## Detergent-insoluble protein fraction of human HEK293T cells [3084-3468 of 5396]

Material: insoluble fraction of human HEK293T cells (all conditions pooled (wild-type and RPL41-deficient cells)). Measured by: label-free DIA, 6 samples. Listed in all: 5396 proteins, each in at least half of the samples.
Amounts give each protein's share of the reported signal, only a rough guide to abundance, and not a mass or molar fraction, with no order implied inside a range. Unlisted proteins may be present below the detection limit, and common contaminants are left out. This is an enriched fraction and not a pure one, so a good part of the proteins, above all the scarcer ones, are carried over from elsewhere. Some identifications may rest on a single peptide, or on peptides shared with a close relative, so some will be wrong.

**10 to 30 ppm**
ACOT8: usual location: peroxisome; AMOTL1: usual location: cell junction and tight junction; ANKRD28: usual location: nucleus and nucleoplasm; ANP32A: usual location: nucleus and cytoplasm; APEH: usual location: cytoplasm; ARHGAP5: usual location: cytoplasm and cell membrane; ARHGEF18: usual location: cytoplasm and cytoskeleton; ASH1L: usual location: nucleus and cell junction; ATL2: usual location: endoplasmic reticulum; BACC1: usual location: nucleus; BCL11A: usual location: cytoplasm and nucleus; BCORL1: usual location: nucleus; BNIP1: usual location: endoplasmic reticulum and mitochondrion; BRCA2: usual location: nucleus and cytoplasm; BRCC3: usual location: nucleus and cytoplasm; BROX: usual location: nucleus; BRWD1: usual location: cytoplasm and nucleus; CARS1: usual location: cytoplasm; CCDC14: usual location: cytoplasm and cytoskeleton; CCDC51: usual location: mitochondrion; CCNB1: usual location: cytoplasm and nucleus; CDC37: usual location: cytoplasm; CDC42BPB: usual location: cytoplasm and cell membrane; CDIPT: usual location: endoplasmic reticulum and cell membrane; CDK17; CENPS: usual location: nucleus and chromosome; CEP120: usual location: cytoplasm and cytoskeleton; CEP164: usual location: cytoplasm and cytoskeleton.
CEP85: usual location: cytoplasm and cytoskeleton; CEP95: usual location: cytoplasm and cytoskeleton; CLN6: usual location: endoplasmic reticulum; COG2: usual location: Golgi; COPS4: usual location: cytoplasm and nucleus; CPS1: usual location: mitochondrion and nucleus; DCAF4; DCTN4: usual location: cytoplasm and cytoskeleton; DECR2: usual location: peroxisome; DHX38: usual location: nucleus; DICER1: usual location: cytoplasm and perinuclear region; DNAJC11: usual location: mitochondrion; ECH1: usual location: mitochondrion and peroxisome; EMC7: usual location: endoplasmic reticulum; ETFDH: usual location: mitochondrion; EXD2: usual location: mitochondrion and nucleus; EXOC1: usual location: midbody and midbody ring; FAM20B: usual location: Golgi; FDPS: usual location: cytoplasm; FXN: usual location: mitochondrion and cytoplasm; GABPA: usual location: nucleus; GKAP1: usual location: Golgi; GLRX5: usual location: mitochondrion; GMCL1: usual location: nucleus; GON4L: usual location: nucleus; GSPT2: usual location: cytoplasm; HEBP2: usual location: cytoplasm and mitochondrion; HMGN5: usual location: nucleus.
HOMER1: usual location: cytoplasm and postsynaptic density; HSD17B7: usual location: endoplasmic reticulum; HUWE1: usual location: cytoplasm and nucleus; IL36G: usual location: cytoplasm and secreted; KCT2: usual location: membrane; KLF12: usual location: nucleus; LYRM4: usual location: mitochondrion and nucleus; MAPK14: usual location: cytoplasm and nucleus; MED14: usual location: nucleus; MIA3: usual location: endoplasmic reticulum; MIER1: usual location: nucleus and cytoplasm; MT-ATP6: usual location: mitochondrion; MTERF1: usual location: mitochondrion; MYO3B: usual location: cytoplasm and cytoskeleton; NCSTN: usual location: membrane and cytoplasmic vesicle membrane; NDC80: usual location: nucleus and chromosome; NDRG3; NELFE: usual location: nucleus and chromosome; NGLY1: usual location: cytoplasm; NPLOC4: usual location: cytoplasm and cytosol; OGA: usual location: nucleus and cytoplasm; OSBPL11: usual location: late endosome membrane and Golgi; PAG1: usual location: cell membrane; PDLIM7: usual location: cytoplasm and cytoskeleton; PICALM: usual location: cell membrane and membrane; PIGR: usual location: cell membrane and secreted; PIK3C3: usual location: midbody and late endosome; PITX2: usual location: nucleus and cytoplasm.
PKN2: usual location: cytoplasm and nucleus; POC5: usual location: cytoplasm and cytoskeleton; POLG: usual location: mitochondrion; POP5: usual location: nucleus and nucleolus; PPM1D: usual location: nucleus and cytoplasm; PPP4R1; PRDM2: usual location: nucleus; PRKAA2: usual location: cytoplasm and nucleus; PRR11: usual location: cytoplasm and nucleus; PSAP: usual location: lysosome and secreted; PSMB5: usual location: cytoplasm and nucleus; PTPRS: usual location: cell membrane and cell projection; PTRHD1; PUM2: usual location: cytoplasm and cytoplasmic granule; PYGB; QSER1: usual location: chromosome; RAB29: usual location: cell membrane and cytoplasm; RAB5A: usual location: cell membrane and early endosome membrane; RAP1GDS1: usual location: cytoplasm and cytosol; RBFOX2/RBFOX1: usual location: nucleus and cytoplasm; RFLNB: usual location: cytoplasm and cytoskeleton; RICTOR: usual location: cell membrane and endoplasmic reticulum; RTCA: usual location: nucleus and nucleoplasm; SEC23B: usual location: cytoplasmic vesicle and copii-coated vesicle membrane; SEPTIN10: usual location: cytoplasm and cytoskeleton; SERPINB13: usual location: cytoplasm; SGO2: usual location: nucleus and chromosome; SLC25A15: usual location: mitochondrion.
SNX1: usual location: endosome membrane and Golgi; SNX4: usual location: early endosome membrane; SPTLC2: usual location: endoplasmic reticulum; SRPRA: usual location: endoplasmic reticulum; SSH2: usual location: cytoplasm and cytoskeleton; STIM1: usual location: cell membrane and endoplasmic reticulum; TGFBR1: usual location: cell membrane and cell junction; TOMM22: usual location: mitochondrion; TRIR; TRUB2: usual location: mitochondrion; TTC1; TTC14; UAP1: usual location: cytoplasm and cytosol; UBLCP1: usual location: nucleus; UGP2: usual location: cytoplasm; UTP23: usual location: nucleus and nucleolus; WDR44: usual location: cytoplasm and cytosol; WDR48: usual location: nucleus and cytoplasm; XPO7: usual location: cytoplasm and nucleus; YJU2: usual location: nucleus; YWHAQ: usual location: cytoplasm; ZCCHC12; ZNF48: usual location: nucleus.

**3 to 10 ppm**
ACAA1: usual location: peroxisome; ACSF2: usual location: mitochondrion; ACTR8: usual location: nucleus and chromosome; AGTPBP1: usual location: cytoplasm and cytosol; AHDC1: usual location: nucleus and chromosome; AMER1: usual location: cytoplasm and cell membrane; AMPD2; ANAPC5: usual location: nucleus and cytoplasm; AP2S1: usual location: cell membrane and membrane; ARL6IP6: usual location: nucleus; ARMCX3: usual location: mitochondrion and cytoplasm; ASB6: usual location: cytoplasm; ATXN10: usual location: cytoplasm and perinuclear region; BAG6: usual location: cytoplasm and cytosol; BAP1: usual location: cytoplasm and nucleus; BCR: usual location: postsynaptic density and cell projection; BTBD1: usual location: cytoplasm; C3orf38; CBX6: usual location: nucleus and chromosome; CCDC134: usual location: endoplasmic reticulum and secreted; CCDC61: usual location: cytoplasm and cytoskeleton; CCDC93: usual location: early endosome; CD320: usual location: cell membrane; CDC20: usual location: cytoplasm and cytoskeleton; CDC27: usual location: nucleus and cytoplasm.
CDK5RAP3: usual location: endoplasmic reticulum and cytoplasm; CDKN2AIP: usual location: nucleus and nucleoplasm; CEP57L1: usual location: cytoplasm and cytoskeleton; CFAP97; CHPF2: usual location: Golgi; COL4A2: usual location: secreted and extracellular space; COPS3: usual location: cytoplasm and nucleus; CPD: usual location: cell membrane; CPT1A: usual location: mitochondrion; CST3: usual location: secreted; CYRIB: usual location: membrane and mitochondrion; DAXX: usual location: cytoplasm and nucleus; DCAF1: usual location: cytoplasm and nucleus; DCP1A: usual location: cytoplasm and p-body; DDT: usual location: cytoplasm; DHRS4: usual location: peroxisome and nucleus; DIAPH2: usual location: cytoplasm and cytosol; DNTTIP1: usual location: nucleus; DUSP3: usual location: nucleus and cytoplasm; DYRK1A: usual location: nucleus; EBF3: usual location: nucleus; ECSIT: usual location: cytoplasm and nucleus; EEPD1; EFCAB7: usual location: cell projection and cilium membrane; EFL1.
EIF2B2: usual location: cytoplasm and cytosol; EIF2B5: usual location: cytoplasm and cytosol; EIF3G: usual location: cytoplasm and nucleus; EIF4H: usual location: cytoplasm and perinuclear region; EPS15: usual location: cytoplasm and cell membrane; ERC1: usual location: cytoplasm and cytoskeleton; ERCC4: usual location: nucleus and chromosome; FAM83H: usual location: cytoplasm and cytoskeleton; FASTK: usual location: mitochondrion; FASTKD1: usual location: mitochondrion; FKBP5: usual location: cytoplasm and nucleus; FOXC1: usual location: nucleus; FOXK2: usual location: nucleus and cytoplasm; FPGS: usual location: mitochondrion and cytoplasm; FUCA2: usual location: secreted; GDAP2; GET4: usual location: cytoplasm and cytosol; GIPC1: usual location: cytoplasm and membrane; GK: usual location: mitochondrion and nucleus; GLA: usual location: lysosome; GPALPP1; GPBP1: usual location: nucleus and cytoplasm; GPS1: usual location: cytoplasm and nucleus; GPT2; GPX4: usual location: mitochondrion and cytoplasm.
GRB10: usual location: cytoplasm; GRHPR; GSK3B: usual location: cytoplasm and nucleus; GUK1: usual location: photoreceptor inner segment and cytoplasm; HABP4: usual location: nucleus and cytoplasm; HACL1: usual location: peroxisome; HAUS1: usual location: cytoplasm and cytoskeleton; HAUS4: usual location: cytoplasm and cytoskeleton; HAUS8: usual location: cytoplasm and cytoskeleton; HDAC3: usual location: nucleus and chromosome; HOOK1: usual location: cytoplasm and cytoskeleton; HOXC11: usual location: nucleus; HOXC13: usual location: nucleus; HSD17B11: usual location: endoplasmic reticulum and lipid droplet; ICMT: usual location: endoplasmic reticulum; INO80E: usual location: nucleus; INTS13: usual location: nucleus and cytoplasm; INTS4: usual location: nucleus and cytoplasm; IPO8: usual location: cytoplasm and nucleus; IQGAP2; IRF2BP1: usual location: nucleus; ITCH: usual location: cell membrane and cytoplasm; ITGB3BP: usual location: nucleus and chromosome; ITPR2: usual location: endoplasmic reticulum and cytoplasmic vesicle; JCAD: usual location: cell junction and adherens junction.
JMY: usual location: nucleus and cytoplasmic vesicle; KATNA1: usual location: cytoplasm and midbody; KIF1B: usual location: cytoplasm and cytoskeleton; KLC1: usual location: cell projection and growth cone; KLHL7: usual location: nucleus and cytoplasm; KLHL8; KYAT3; LATS1: usual location: cytoplasm and cytoskeleton; LSG1: usual location: cytoplasm and endoplasmic reticulum; LSS: usual location: endoplasmic reticulum; LTA4H: usual location: cytoplasm; LTN1: usual location: cytoplasm and cytosol; MAGED2; MAU2: usual location: nucleus and nucleoplasm; MED10: usual location: nucleus; MELK: usual location: cell membrane; MESD: usual location: endoplasmic reticulum; MFN1: usual location: mitochondrion and cytoplasm; MICAL3: usual location: cytoplasm and cell cortex; MKRN1; MRRF: usual location: mitochondrion; MTFR1: usual location: mitochondrion; NAA25: usual location: cytoplasm; NAA40: usual location: cytoplasm and nucleus; NCAPG2: usual location: nucleus.
NDUFA2: usual location: mitochondrion; NDUFAF1: usual location: mitochondrion; NDUFAF7: usual location: mitochondrion; NDUFV3: usual location: mitochondrion; NEDD8: usual location: nucleus; NME2: usual location: cytoplasm and cell projection; NT5C3A: usual location: cytoplasm and endoplasmic reticulum; NTHL1: usual location: nucleus and mitochondrion; NUBPL: usual location: mitochondrion; OIP5: usual location: nucleus and chromosome; OSGEPL1: usual location: mitochondrion; PALM2AKAP2: usual location: apical cell membrane; PAN3: usual location: cytoplasm and p-body; PCCB: usual location: mitochondrion; PCNP: usual location: nucleus; PCYOX1: usual location: lysosome; PDCD6: usual location: endoplasmic reticulum and cytoplasmic vesicle; PDP1: usual location: mitochondrion; PFDN2: usual location: nucleus and cytoplasm; PGM3; PGRMC2: usual location: membrane and nucleus; PISD: usual location: mitochondrion and cytoplasm; PLEKHA5: usual location: cytoplasm; PLOD2: usual location: rough endoplasmic reticulum membrane; PMM2: usual location: cytoplasm.
POLD3: usual location: cytoplasm and nucleus; POM121C: usual location: nucleus and nuclear pore complex; POMGNT2: usual location: endoplasmic reticulum; PPAT; PPCS; PPIL4: usual location: nucleus; PPP2R2A; PRKRIP1: usual location: nucleus and nucleolus; PRXL2A: usual location: cytoplasm and secreted; PTP4A2/PTP4A1: usual location: cell membrane and early endosome; PTPMT1: usual location: mitochondrion; PTPRF: usual location: membrane; RAB31: usual location: Golgi and early endosome; RAB4A: usual location: membrane and cytoplasm; RABGGTA; RABL6: usual location: cytoplasm and nucleus; RB1CC1: usual location: nucleus and cytoplasm; RBAK: usual location: nucleus; RBM27: usual location: cytoplasm and nucleus; RELA: usual location: nucleus and cytoplasm; RHBDF2: usual location: endoplasmic reticulum and cell membrane; RING1: usual location: nucleus; RMDN3: usual location: mitochondrion and cytoplasm; RNF138: usual location: chromosome; RPUSD4: usual location: mitochondrion and nucleus.
S100A13: usual location: cytoplasm and secreted; S100A16: usual location: nucleus and nucleolus; SAP30: usual location: nucleus; SCYL1: usual location: cytoplasm and cytoskeleton; SDF2: usual location: secreted; SDF2L1: usual location: endoplasmic reticulum; SEC24C: usual location: cytoplasmic vesicle and copii-coated vesicle membrane; SFSWAP: usual location: nucleus; SKIC2: usual location: nucleus and cytoplasm; SLC25A33: usual location: mitochondrion; SLC35B2: usual location: Golgi; SMPDL3B: usual location: secreted and cell membrane; SNRNP48: usual location: nucleus; SNX9: usual location: cytoplasmic vesicle membrane and cell membrane; STRIP1: usual location: cytoplasm; STX18: usual location: endoplasmic reticulum and Golgi; SYNE3: usual location: nucleus and rough endoplasmic reticulum; SYNM: usual location: cytoplasm and cytoskeleton; TAF1: usual location: nucleus; TAF1B: usual location: nucleus and nucleolus; TAF5L: usual location: nucleus; TAF8: usual location: nucleus and cytoplasm; TBC1D9B: usual location: membrane; TBX3: usual location: nucleus; TCEAL4: usual location: nucleus.
TCF7L2: usual location: nucleus and pml body; THEM4: usual location: cell membrane and cell projection; THNSL1; TICRR: usual location: nucleus; TIGD2: usual location: nucleus; TIMM29: usual location: mitochondrion; TM9SF3: usual location: membrane; TMEM126B: usual location: mitochondrion; TMEM209: usual location: membrane and nucleus; TMX4: usual location: nucleus and endoplasmic reticulum; TNKS1BP1: usual location: nucleus and cytoplasm; TOMM20: usual location: mitochondrion; TP53BP2: usual location: cytoplasm and perinuclear region; TPT1: usual location: cytoplasm; TRIP4: usual location: nucleus and cytoplasm; TRMT2B: usual location: mitochondrion; TTC31; UBA3; UBAC2: usual location: endoplasmic reticulum; UBE2C; UBE2K: usual location: cytoplasm; UBQLN2: usual location: cytoplasm and nucleus; UFC1; UGDH; UPF2: usual location: cytoplasm and perinuclear region.
UQCC2: usual location: mitochondrion; VANGL1: usual location: cell membrane; VEZF1: usual location: nucleus; VPS18: usual location: late endosome membrane and lysosome; WASHC4: usual location: early endosome; WDCP; WDR11: usual location: cytoplasm and cytoskeleton; WDR25; WDR26: usual location: cytoplasm and nucleus; WRN: usual location: nucleus and nucleolus; WWP2: usual location: nucleus; YAF2: usual location: nucleus; YAP1: usual location: cytoplasm and nucleus; YPEL5: usual location: nucleus and cytoplasm; YY1: usual location: nucleus; ZDBF2; ZFP64: usual location: nucleus; ZNF146: usual location: nucleus; ZNF592: usual location: nucleus; ZNF696: usual location: nucleus; ZNF746/ZNF783/ZNF767P: usual location: cytoplasm and nucleus; ZNF777: usual location: nucleus; ZNG1A: usual location: nucleus; ZPR1: usual location: nucleus and nucleolus; ZWILCH: usual location: chromosome and centromere.